**Tb927.11.11770 (Eukaryotic translation initiation factor 4E-3) in Trypanosoma brucei**

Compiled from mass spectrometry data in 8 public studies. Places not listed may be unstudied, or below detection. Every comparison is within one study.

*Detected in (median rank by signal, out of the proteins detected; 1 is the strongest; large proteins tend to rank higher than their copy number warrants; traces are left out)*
- bloodstream form [#1000 of 3900 (1 study)]
- cultured cells [#1100 of 3700 (4 studies, 930 to 1700)]

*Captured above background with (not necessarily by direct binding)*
- streptavidin pull-downs of biotinylated proteins from Trypanosoma brucei bloodstream-form cells; PABP1-TurboID pull-down vs untagged wild-type control: quantified only in PABP1 bait (n=3)
- streptavidin pull-downs from Trypanosoma brucei bloodstream forms; CARP3-BirA* proximity labelling vs control: quantified only in CARP3-BirA* (n=3)
- anti-GFP pull-downs from procyclic Trypanosoma brucei cells expressing eYFP-tagged proteins; eYFP-EIF4E3 pull-down vs eYFP-DRBD4 negative control: quantified only in EIF4E3 bait (n=2)
- streptavidin pull-downs from procyclic Trypanosoma brucei cells; ALPH1-TurboID (endogenous) vs parental cells without TurboID: quantified only in ALPH1 endogenous (n=2)